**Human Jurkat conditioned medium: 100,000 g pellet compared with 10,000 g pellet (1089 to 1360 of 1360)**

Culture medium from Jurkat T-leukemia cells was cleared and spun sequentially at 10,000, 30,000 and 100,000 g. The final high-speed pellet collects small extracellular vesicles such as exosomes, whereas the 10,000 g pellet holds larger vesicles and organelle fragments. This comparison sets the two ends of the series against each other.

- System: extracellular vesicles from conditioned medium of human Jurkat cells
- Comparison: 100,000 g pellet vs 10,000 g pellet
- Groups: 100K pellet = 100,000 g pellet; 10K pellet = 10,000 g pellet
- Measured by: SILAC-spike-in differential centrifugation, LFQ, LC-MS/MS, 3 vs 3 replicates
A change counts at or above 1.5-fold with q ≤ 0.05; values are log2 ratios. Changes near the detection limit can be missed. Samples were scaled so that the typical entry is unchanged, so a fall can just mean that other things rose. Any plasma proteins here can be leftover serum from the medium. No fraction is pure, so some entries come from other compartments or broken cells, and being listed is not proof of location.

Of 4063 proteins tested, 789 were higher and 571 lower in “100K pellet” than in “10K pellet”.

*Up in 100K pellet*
- PIK3CA (Phosphatidylinositol 4,5-bisphosphate 3-kinase catalytic subunit alpha isoform) | +1.1, 3/3 agree, q=0.004
- RAB2A (Ras-related protein Rab-2A) | +1.1, 3/3 agree, q=0.04
- TRBV12-3/TRBV12-4 (T cell receptor beta variable 12-3) | +1.1, 3/3 agree, q=0.001
- FYN (Tyrosine-protein kinase Fyn) | +1.1, 3/3 agree, q=0.0009
- NT5E (5'-nucleotidase) | +1.1, 3/3 agree, q=0.04
- AKT2 (RAC-beta serine/threonine-protein kinase) | +1.1, 3/3 agree, q=0.0005
- RGS19 (Regulator of G-protein signaling 19) | +1.1, 3/3 agree, q=0.005
- INPP5A (Inositol polyphosphate-5-phosphatase A) | +1.1, 2/2 agree, q=0.02
- MPP2 (MAGUK p55 subfamily member 2) | +1.1, 3/3 agree, q=0.001
- CA8 (Carbonic anhydrase-related protein) | +1.1, 3/3 agree, q=0.01
- CD63 (CD63 antigen) | +1.1, 3/3 agree, q=0.008
- GLRX (Glutaredoxin-1) | +1.1, 3/3 agree, q=0.04
- UBE2D3/UBE2D2 (Ubiquitin-conjugating enzyme E2 D3) | +1.1, 3/3 agree, q=0.02
- ARHGAP30 (Rho GTPase-activating protein 30) | +1.1, 3/3 agree, q=0.0007
- RASA1 (Ras GTPase-activating protein 1) | +1.1, 3/3 agree, q=0.009
- PVR (Poliovirus receptor) | +1.1, 3/3 agree, q=0.01
- DLG1 (Disks large homolog 1) | +1.1, 3/3 agree, q=0.0004
- PTPRC (Receptor-type tyrosine-protein phosphatase C) | +1.1, 3/3 agree, q=0.0002
- UTRN (Utrophin) | +1.1, 3/3 agree, q=0.0003
- FIBP (Acidic fibroblast growth factor intracellular-binding protein) | +1.1, 3/3 agree, q=0.009
- SLC16A10 (Monocarboxylate transporter 10) | +1.1, 3/3 agree, q=0.004
- TMEM26 (Transmembrane protein 26) | +1.1, 2/2 agree, q=0.05
- PTK7 (Inactive tyrosine-protein kinase 7) | +1.1, 3/3 agree, q=0.0003
- BEND5 (BEN domain-containing protein 5) | +1.1, 3/3 agree, q=0.02
- NIBAN1 (Protein Niban 1) | +1.1, 3/3 agree, q=0.002
- SRRM1 (Serine/arginine repetitive matrix protein 1) | +1.1, 3/3 agree, q=0.03
- EHBP1L1 (EH domain-binding protein 1-like protein 1) | +1.1, 3/3 agree, q=0.03
- SHC1 (SHC-transforming protein 1) | +1.1, 3/3 agree, q=0.01
- TGFBR2 (TGF-beta receptor type-2) | +1.1, 3/3 agree, q=0.05
- GNB4 (Guanine nucleotide-binding protein subunit beta-4) | +1.1, 3/3 agree, q=0.0005
- SNAP23 (Synaptosomal-associated protein 23) | +1.1, 3/3 agree, q=0.001
- FMNL1 (Formin-like protein 1) | +1.1, 3/3 agree, q=0.0003
- PHACTR4 (Phosphatase and actin regulator 4) | +1.1, 3/3 agree, q=0.01
- TWF2 (Twinfilin-2) | +1.1, 3/3 agree, q=0.001
- BRAF (Serine/threonine-protein kinase B-raf) | +1.1, 3/3 agree, q=0.02
- ZAP70 (Tyrosine-protein kinase ZAP-70) | +1.1, 3/3 agree, q=0.0009
- STX10 (Syntaxin-10) | +1.1, 3/3 agree, q=0.03
- SLC7A5 (Large neutral amino acids transporter small subunit 1) | +1.1, 3/3 agree, q=0.003
- RSU1 (Ras suppressor protein 1) | +1.1, 3/3 agree, q=0.02
- SYPL1 (Synaptophysin-like protein 1) | +1.1, 3/3 agree, q=0.01
- LAMTOR3 (Ragulator complex protein LAMTOR3) | +1.1, 3/3 agree, q=0.01
- DOK2 (Docking protein 2) | +1.1, 3/3 agree, q=0.004
- NAPB (Beta-soluble NSF attachment protein) | +1.1, 3/3 agree, q=0.03
- FRYL (Protein furry homolog-like) | +1.1, 3/3 agree, q=0.02
- RAPGEF2 (Rap guanine nucleotide exchange factor 2) | +1.1, 3/3 agree, q=0.03
- HINT3 (Adenosine 5'-monophosphoramidase HINT3) | +1.1, 3/3 agree, q=0.004
- STK26 (Serine/threonine-protein kinase 26) | +1.0, 3/3 agree, q=0.0009
- TBC1D17 (TBC1 domain family member 17) | +1.0, 2/2 agree, q=0.04
- TMEM106B (Transmembrane protein 106B) | +1.0, 3/3 agree, q=0.008
- GGA3 (ADP-ribosylation factor-binding protein GGA3) | +1.0, 3/3 agree, q=0.006
- TFRC (Transferrin receptor protein 1) | +1.0, 3/3 agree, q=0.003
- RALB (Ras-related protein Ral-B) | +1.0, 3/3 agree, q=0.003
- ANKRD50 (Ankyrin repeat domain-containing protein 50) | +1.0, 3/3 agree, q=0.02
- ATP7A (Copper-transporting ATPase 1) | +1.0, 3/3 agree, q=0.001
- RHOG (Rho-related GTP-binding protein RhoG) | +1.0, 3/3 agree, q=0.0004
- MICALL1 (MICAL-like protein 1) | +1.0, 3/3 agree, q=0.02
- EDC4 (Enhancer of mRNA-decapping protein 4) | +1.0, 3/3 agree, q=0.05
- SAR1A (Small COPII coat GTPase SAR1A) | +1.0, 3/3 agree, q=0.02
- SMAD5 (Mothers against decapentaplegic homolog 5) | +1.0, 3/3 agree, q=0.02
- ATP6V0D1 (V-type proton ATPase subunit d 1) | +1.0, 3/3 agree, q=0.02
- ADISSP (Adipose-secreted signaling protein) | +1.0, 3/3 agree, q=0.03
- QSOX2 (Sulfhydryl oxidase 2) | +1.0, 3/3 agree, q=0.03
- CSNK1G1 (Casein kinase I isoform gamma-1) | +1.0, 3/3 agree, q=0.03
- RAC1 (Ras-related C3 botulinum toxin substrate 1) | +1.0, 3/3 agree, q=0.0007
- STX11 (Syntaxin-11) | +1.0, 3/3 agree, q=0.02
- SLC7A1 (High affinity cationic amino acid transporter 1) | +1.0, 3/3 agree, q=0.003
- ERVH48-1 (Suppressyn) | +1.0, 3/3 agree, q=0.006
- CNNM3 (Metal transporter CNNM3) | +1.0, 3/3 agree, q=0.001
- FLOT2 (Flotillin-2) | +1.0, 3/3 agree, q=0.003
- EPB41L2 (Band 4.1-like protein 2) | +1.0, 3/3 agree, q=0.0009
- STX7 (Syntaxin-7) | +1.0, 3/3 agree, q=0.004
- SCAMP1 (Secretory carrier-associated membrane protein 1) | +1.0, 3/3 agree, q=0.007
- ANXA7 (Annexin A7) | +1.0, 3/3 agree, q=0.0007
- ADGRE5 (Adhesion G protein-coupled receptor E5) | +1.0, 3/3 agree, q=0.002
- MYO1C (Unconventional myosin-Ic) | +1.0, 3/3 agree, q=0.007
- ZCCHC7 (Zinc finger CCHC domain-containing protein 7) | +1.0, 2/2 agree, q=0.009
- ITCH (E3 ubiquitin-protein ligase Itchy homolog) | +1.0, 3/3 agree, q=0.002
- DNAJC13 (DnaJ homolog subfamily C member 13) | +1.0, 3/3 agree, q=0.003
- TYK2 (Non-receptor tyrosine-protein kinase TYK2) | +1.0, 3/3 agree, q=0.004
- WDR7 (WD repeat-containing protein 7) | +1.0, 3/3 agree, q=0.02
- GNA12 (Guanine nucleotide-binding protein subunit alpha-12) | +1.0, 3/3 agree, q=0.03
- TNFAIP8 (Tumor necrosis factor alpha-induced protein 8) | +1.0, 3/3 agree, q=0.02
- VAMP5 (Vesicle-associated membrane protein 5) | +1.0, 3/3 agree, q=0.0007
- TOM1 (Target of Myb1 membrane trafficking protein) | +1.0, 3/3 agree, q=0.006
- ITK (Tyrosine-protein kinase ITK/TSK) | +1.0, 3/3 agree, q=0.002
- SERINC5 (Serine incorporator 5) | +1.0, 3/3 agree, q=0.003
- SLC1A5 (Neutral amino acid transporter B(0)) | +1.0, 3/3 agree, q=0.001
- CROCC (Rootletin) | +1.0, 3/3 agree, q=0.002
- MYO1G (Unconventional myosin-Ig) | +1.0, 3/3 agree, q=0.01
- XPR1 (Solute carrier family 53 member 1) | +1.0, 3/3 agree, q=0.02
- CSNK1G3 (Casein kinase I isoform gamma-3) | +1.0, 3/3 agree, q=0.01
- CD99 (CD99 antigen) | +1.0, 3/3 agree, q=0.02
- LLGL1 (Lethal(2) giant larvae protein homolog 1) | +1.0, 3/3 agree, q=0.004
- HEXA (Beta-hexosaminidase subunit alpha) | +1.0, 3/3 agree, q=0.03
- DBNL (Drebrin-like protein) | +1.0, 3/3 agree, q=0.004
- PPFIA1 (Liprin-alpha-1) | +1.0, 3/3 agree, q=0.001
- TBC1D10C (Carabin) | +1.0, 3/3 agree, q=0.04
- INSR (Insulin receptor) | +1.0, 3/3 agree, q=0.003
- VAMP3 (Vesicle-associated membrane protein 3) | +1.0, 2/2 agree, q=0.03
- HVCN1 (Voltage-gated hydrogen channel 1) | +0.9, 3/3 agree, q=0.02
- SNX17 (Sorting nexin-17) | +0.9, 3/3 agree, q=0.003
- EPB41 (Protein 4.1) | +0.9, 3/3 agree, q=0.003
- TMEM237 (Transmembrane protein 237) | +0.9, 3/3 agree, q=0.007
- CD3D (T-cell surface glycoprotein CD3 delta chain) | +0.9, 3/3 agree, q=0.002
- DNM2 (Dynamin-2) | +0.9, 3/3 agree, q=0.0003
- SLC4A4 (Electrogenic sodium bicarbonate cotransporter 1) | +0.9, 3/3 agree, q=0.01
- HYCC2 (Hyccin 2) | +0.9, 3/3 agree, q=0.02
- SLC5A3 (Sodium/myo-inositol cotransporter) | +0.9, 3/3 agree, q=0.01
- SCARB2 (Lysosome membrane protein 2) | +0.9, 3/3 agree, q=0.02
- PIP5K1A (Phosphatidylinositol 4-phosphate 5-kinase type-1 alpha) | +0.9, 3/3 agree, q=0.005
- NAPG (Gamma-soluble NSF attachment protein) | +0.9, 3/3 agree, q=0.001
- KCTD10 (BTB/POZ domain-containing adapter for CUL3-mediated RhoA degradation protein 3) | +0.9, 3/3 agree, q=0.04
- AKT1 (RAC-alpha serine/threonine-protein kinase) | +0.9, 3/3 agree, q=0.001
- DAAM1 (Disheveled-associated activator of morphogenesis 1) | +0.9, 3/3 agree, q=0.0009
- ANKRD13A (Ankyrin repeat domain-containing protein 13A) | +0.9, 3/3 agree, q=0.009
- ARPC3 (Actin-related protein 2/3 complex subunit 3) | +0.9, 3/3 agree, q=0.002
- TIGAR (Fructose-2,6-bisphosphatase TIGAR) | +0.9, 3/3 agree, q=0.01
- MYO1B (Unconventional myosin-Ib) | +0.9, 3/3 agree, q=0.003
- PTPN6 (Tyrosine-protein phosphatase non-receptor type 6) | +0.9, 3/3 agree, q=0.001
- ANKS1A (Ankyrin repeat and SAM domain-containing protein 1A) | +0.9, 3/3 agree, q=0.02
- SLC19A2 (Thiamine transporter 1) | +0.9, 3/3 agree, q=0.04
- ABHD17B (Alpha/beta hydrolase domain-containing protein 17B) | +0.9, 3/3 agree, q=0.02
- RAB9A (Ras-related protein Rab-9A) | +0.9, 3/3 agree, q=0.02
- PARP1 (Poly [ADP-ribose] polymerase 1) | +0.9, 3/3 agree, q=0.03
- EZR (Ezrin) | +0.9, 3/3 agree, q=0.002
- LDLR (Low-density lipoprotein receptor) | +0.9, 3/3 agree, q=0.03
- SCAMP3 (Secretory carrier-associated membrane protein 3) | +0.9, 3/3 agree, q=0.006
- PGM3 (Phosphoacetylglucosamine mutase) | +0.9, 2/2 agree, q=0.04
- URB2 (Unhealthy ribosome biogenesis protein 2 homolog) | +0.9, 2/2 agree, q=0.04
- RASA2 (Ras GTPase-activating protein 2) | +0.9, 3/3 agree, q=0.002
- FNBP1 (Formin-binding protein 1) | +0.9, 3/3 agree, q=0.003
- NF1 (Neurofibromin) | +0.9, 3/3 agree, q=0.01
- VPS4B (Vacuolar protein sorting-associated protein 4B) | +0.9, 3/3 agree, q=0.01
- TM9SF4 (Transmembrane 9 superfamily member 4) | +0.9, 3/3 agree, q=0.03
- RIPOR1 (Rho family-interacting cell polarization regulator 1) | +0.9, 3/3 agree, q=0.03
- YWHAZ (14-3-3 protein zeta/delta) | +0.9, 3/3 agree, q=0.02
- HP1BP3 (Heterochromatin protein 1-binding protein 3) | +0.9, 3/3 agree, q=0.01
- RAB21 (Ras-related protein Rab-21) | +0.9, 3/3 agree, q=0.004
- TRAPPC10 (Trafficking protein particle complex subunit 10) | +0.9, 3/3 agree, q=0.05
- TOLLIP (Toll-interacting protein) | +0.9, 3/3 agree, q=0.006
- RDX (Radixin) | +0.9, 3/3 agree, q=0.001
- RAB11B (Ras-related protein Rab-11B) | +0.9, 3/3 agree, q=0.0008
- GALNT2 (Polypeptide N-acetylgalactosaminyltransferase 2) | +0.9, 3/3 agree, q=0.007
- RHEB (GTP-binding protein Rheb) | +0.9, 3/3 agree, q=0.01
- EVL (Ena/VASP-like protein) | +0.9, 3/3 agree, q=0.02
- SRI (Sorcin) | +0.9, 3/3 agree, q=0.002
- CMTM6 (CKLF-like MARVEL transmembrane domain-containing protein 6) | +0.9, 3/3 agree, q=0.008
- RASAL3 (RAS protein activator like-3) | +0.9, 3/3 agree, q=0.0008
- KHNYN (Protein KHNYN) | +0.9, 3/3 agree, q=0.04
- TUB (Tubby protein homolog) | +0.9, 3/3 agree, q=0.03
- STK10 (Serine/threonine-protein kinase 10) | +0.9, 3/3 agree, q=0.02
- SLC5A6 (Sodium-dependent multivitamin transporter) | +0.9, 3/3 agree, q=0.01
- MGRN1 (E3 ubiquitin-protein ligase MGRN1) | +0.9, 3/3 agree, q=0.03
- SERINC1 (Serine incorporator 1) | +0.9, 3/3 agree, q=0.006
- YWHAG (14-3-3 protein gamma) | +0.8, 3/3 agree, q=0.04
- PRKCQ (Protein kinase C theta type) | +0.8, 3/3 agree, q=0.008
- ACSL4 (Long-chain-fatty-acid--CoA ligase 4) | +0.8, 3/3 agree, q=0.02
- ORAI2 (Protein orai-2) | +0.8, 3/3 agree, q=0.02
- CARMIL2 (Capping protein, Arp2/3 and myosin-I linker protein 2) | +0.8, 3/3 agree, q=0.004
- CTDSP2 (Carboxy-terminal domain RNA polymerase II polypeptide A small phosphatase 2) | +0.8, 3/3 agree, q=0.04
- DOCK11 (Dedicator of cytokinesis protein 11) | +0.8, 3/3 agree, q=0.002
- LAMTOR5 (Ragulator complex protein LAMTOR5) | +0.8, 3/3 agree, q=0.03
- SBF1 (Myotubularin-related protein 5) | +0.8, 3/3 agree, q=0.003
- CNNM4 (Metal transporter CNNM4) | +0.8, 3/3 agree, q=0.04
- RAB10 (Ras-related protein Rab-10) | +0.8, 3/3 agree, q=0.0008
- TRBC1/TRB/TRBC2 (T cell receptor beta constant 1) | +0.8, 3/3 agree, q=0.02
- PARD3 (Partitioning defective 3 homolog) | +0.8, 3/3 agree, q=0.01
- NF2 (Merlin) | +0.8, 3/3 agree, q=0.01
- TMED10 (Transmembrane emp24 domain-containing protein 10) | +0.8, 3/3 agree, q=0.04
- CHMP7 (Charged multivesicular body protein 7) | +0.8, 3/3 agree, q=0.04
- ELMO1 (Engulfment and cell motility protein 1) | +0.8, 3/3 agree, q=0.008
- ADCY7 (Adenylate cyclase type 7) | +0.8, 3/3 agree, q=0.02
- LGALS8 (Galectin-8) | +0.8, 3/3 agree, q=0.03
- GALNT1 (Polypeptide N-acetylgalactosaminyltransferase 1) | +0.8, 3/3 agree, q=0.05
- CAB39 (Calcium-binding protein 39) | +0.8, 3/3 agree, q=0.002
- FLOT1 (Flotillin-1) | +0.8, 3/3 agree, q=0.01
- CD2AP (CD2-associated protein) | +0.8, 3/3 agree, q=0.009
- INF2 (Inverted formin-2) | +0.8, 3/3 agree, q=0.02
- KIF13B (Kinesin-like protein KIF13B) | +0.8, 3/3 agree, q=0.02
- RPS8 (Small ribosomal subunit protein eS8) | +0.8, 3/3 agree, q=0.03
- CPNE1 (Copine-1) | +0.8, 3/3 agree, q=0.04
- ATP1B1 (Sodium/potassium-transporting ATPase subunit beta-1) | +0.8, 3/3 agree, q=0.05
- PRXL2B (Prostamide/prostaglandin F synthase) | +0.8, 3/3 agree, q=0.05
- NPTN (Neuroplastin) | +0.8, 3/3 agree, q=0.006
- ATP2B4 (Plasma membrane calcium-transporting ATPase 4) | +0.8, 3/3 agree, q=0.004
- MSRA (Mitochondrial peptide methionine sulfoxide reductase) | +0.8, 3/3 agree, q=0.02
- EXOC6B (Exocyst complex component 6B) | +0.8, 3/3 agree, q=0.03
- MYO1D (Unconventional myosin-Id) | +0.8, 3/3 agree, q=0.002
- WDR1 (WD repeat-containing protein 1) | +0.8, 3/3 agree, q=0.007
- SLC4A7 (Sodium bicarbonate cotransporter 3) | +0.8, 3/3 agree, q=0.001
- ARAP1 (Arf-GAP with Rho-GAP domain, ANK repeat and PH domain-containing protein 1) | +0.8, 3/3 agree, q=0.02
- UBE2V2 (Ubiquitin-conjugating enzyme E2 variant 2) | +0.8, 3/3 agree, q=0.02
- STXBP2 (Syntaxin-binding protein 2) | +0.8, 3/3 agree, q=0.01
- RAB5C (Ras-related protein Rab-5C) | +0.8, 3/3 agree, q=0.002
- UBR2 (E3 ubiquitin-protein ligase UBR2) | +0.8, 3/3 agree, q=0.05
- PTGES3 (Prostaglandin E synthase 3) | +0.8, 3/3 agree, q=0.007
- PSEN1 (Presenilin-1) | +0.8, 3/3 agree, q=0.009
- BSG (Basigin) | +0.8, 3/3 agree, q=0.0008
- CAPZB (F-actin-capping protein subunit beta) | +0.8, 3/3 agree, q=0.001
- JAK1 (Tyrosine-protein kinase JAK1) | +0.8, 3/3 agree, q=0.004
- PLCB3 (1-phosphatidylinositol 4,5-bisphosphate phosphodiesterase beta-3) | +0.8, 3/3 agree, q=0.02
- MAN1B1 (Endoplasmic reticulum mannosyl-oligosaccharide 1,2-alpha-mannosidase) | +0.8, 3/3 agree, q=0.05
- EFR3A (Protein EFR3 homolog A) | +0.8, 3/3 agree, q=0.005
- ARHGEF2 (Rho guanine nucleotide exchange factor 2) | +0.7, 3/3 agree, q=0.002
- DOCK9 (Dedicator of cytokinesis protein 9) | +0.7, 3/3 agree, q=0.03
- ABCC1 (Multidrug resistance-associated protein 1) | +0.7, 3/3 agree, q=0.002
- RAB2B (Ras-related protein Rab-2B) | +0.7, 3/3 agree, q=0.008
- PPP3CC (Serine/threonine-protein phosphatase 2B catalytic subunit gamma isoform) | +0.7, 3/3 agree, q=0.04
- CC2D1B (Coiled-coil and C2 domain-containing protein 1B) | +0.7, 3/3 agree, q=0.02
- SLC3A2 (Amino acid transporter heavy chain SLC3A2) | +0.7, 3/3 agree, q=0.0008
- WBP2 (WW domain-binding protein 2) | +0.7, 3/3 agree, q=0.04
- PAIP1 (Polyadenylate-binding protein-interacting protein 1) | +0.7, 3/3 agree, q=0.01
- THOC2 (THO complex subunit 2) | +0.7, 3/3 agree, q=0.03
- VPS53 (Vacuolar protein sorting-associated protein 53 homolog) | +0.7, 3/3 agree, q=0.01
- CALM3/CALM2/CALM1 (Calmodulin-3) | +0.7, 3/3 agree, q=0.01
- PALD1 (Paladin) | +0.7, 3/3 agree, q=0.009
- EXOC5 (Exocyst complex component 5) | +0.7, 3/3 agree, q=0.02
- ABCE1 (ATP-binding cassette sub-family E member 1) | +0.7, 3/3 agree, q=0.002
- YWHAQ (14-3-3 protein theta) | +0.7, 3/3 agree, q=0.02
- STAMBP (STAM-binding protein) | +0.7, 3/3 agree, q=0.04
- ATP1A3 (Sodium/potassium-transporting ATPase subunit alpha-3) | +0.7, 3/3 agree, q=0.003
- ATP6V0A1 (V-type proton ATPase 116 kDa subunit a 1) | +0.7, 3/3 agree, q=0.02
- TOP3B (DNA topoisomerase 3-beta-1) | +0.7, 3/3 agree, q=0.04
- SLC30A1 (Proton-coupled zinc antiporter SLC30A1) | +0.7, 3/3 agree, q=0.03
- VCP (Transitional endoplasmic reticulum ATPase) | +0.7, 3/3 agree, q=0.002
- TTN (Titin) | +0.7, 3/3 agree, q=0.004
- RAB1A (Ras-related protein Rab-1A) | +0.7, 3/3 agree, q=0.004
- STK24 (Serine/threonine-protein kinase 24) | +0.7, 3/3 agree, q=0.02
- ARHGEF39 (Rho guanine nucleotide exchange factor 39) | +0.7, 3/3 agree, q=0.03
- WDR41 (WD repeat-containing protein 41) | +0.7, 3/3 agree, q=0.05
- OXSR1 (Serine/threonine-protein kinase OSR1) | +0.7, 3/3 agree, q=0.004
- C2CD5 (C2 domain-containing protein 5) | +0.7, 3/3 agree, q=0.004
- PDPK1/PDPK2P (3-phosphoinositide-dependent protein kinase 1) | +0.7, 3/3 agree, q=0.02
- CUL5 (Cullin-5) | +0.7, 3/3 agree, q=0.02
- VAT1 (Synaptic vesicle membrane protein VAT-1 homolog) | +0.7, 3/3 agree, q=0.03
- ATP2B1 (Plasma membrane calcium-transporting ATPase 1) | +0.7, 3/3 agree, q=0.01
- ITGB2 (Integrin beta-2) | +0.6, 3/3 agree, q=0.007
- SH3GL1 (Endophilin-A2) | +0.6, 3/3 agree, q=0.02
- DSTN (Destrin) | +0.6, 3/3 agree, q=0.03
- TXN (Thioredoxin) | +0.6, 3/3 agree, q=0.003
- LANCL2 (LanC-like protein 2) | +0.6, 3/3 agree, q=0.04
- RAB14 (Ras-related protein Rab-14) | +0.6, 3/3 agree, q=0.006
- SKAP1 (Src kinase-associated phosphoprotein 1) | +0.6, 3/3 agree, q=0.04
- HPCAL1 (Hippocalcin-like protein 1) | +0.6, 3/3 agree, q=0.01
- ORAI1 (Calcium release-activated calcium channel protein 1) | +0.6, 3/3 agree, q=0.01
- ATP1A1 (Sodium/potassium-transporting ATPase subunit alpha-1) | +0.6, 3/3 agree, q=0.001
- CHMP1A (Charged multivesicular body protein 1a) | +0.6, 3/3 agree, q=0.02
- RAB5A (Ras-related protein Rab-5A) | +0.6, 3/3 agree, q=0.03
- PPP1R18 (Phostensin) | +0.6, 3/3 agree, q=0.03
- PPP1CC (Serine/threonine-protein phosphatase PP1-gamma catalytic subunit) | +0.6, 3/3 agree, q=0.04
- SNF8 (Vacuolar-sorting protein SNF8) | +0.6, 3/3 agree, q=0.03
- ENOPH1 (Enolase-phosphatase E1) | +0.6, 3/3 agree, q=0.03

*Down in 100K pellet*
- MGMT (Methylated-DNA--protein-cysteine methyltransferase) | -0.6, 3/3 agree, q=0.05
- HNRNPK (Heterogeneous nuclear ribonucleoprotein K) | -0.6, 3/3 agree, q=0.002
- SRSF9 (Serine/arginine-rich splicing factor 9) | -0.6, 3/3 agree, q=0.05
- MCM3 (DNA replication licensing factor MCM3) | -0.6, 3/3 agree, q=0.002
- GBF1 (Golgi-specific brefeldin A-resistance guanine nucleotide exchange factor 1) | -0.6, 3/3 agree, q=0.03
- XPO5 (Exportin-5) | -0.6, 3/3 agree, q=0.03
- DDX5 (Probable ATP-dependent RNA helicase DDX5) | -0.6, 3/3 agree, q=0.003
- IL16 (Pro-interleukin-16) | -0.6, 3/3 agree, q=0.02
- RBBP7 (Histone-binding protein RBBP7) | -0.6, 3/3 agree, q=0.009
- FLNB (Filamin-B) | -0.6, 3/3 agree, q=0.004
- SEPTIN7 (Septin-7) | -0.6, 3/3 agree, q=0.007
- PDS5B (Sister chromatid cohesion protein PDS5 homolog B) | -0.6, 3/3 agree, q=0.04
- PAFAH1B1 (Platelet-activating factor acetylhydrolase IB subunit beta) | -0.6, 3/3 agree, q=0.007
- BUB3 (Mitotic checkpoint protein BUB3) | -0.6, 3/3 agree, q=0.04
- ERCC6L (DNA excision repair protein ERCC-6-like) | -0.6, 3/3 agree, q=0.05
- ADAR (Double-stranded RNA-specific adenosine deaminase) | -0.6, 3/3 agree, q=0.02
- BABAM1 (BRISC and BRCA1-A complex member 1) | -0.6, 3/3 agree, q=0.05
- RPL31 (Large ribosomal subunit protein eL31) | -0.6, 3/3 agree, q=0.02
- TPM3 (Tropomyosin alpha-3 chain) | -0.6, 3/3 agree, q=0.03
- RPS11 (Small ribosomal subunit protein uS17) | -0.6, 3/3 agree, q=0.03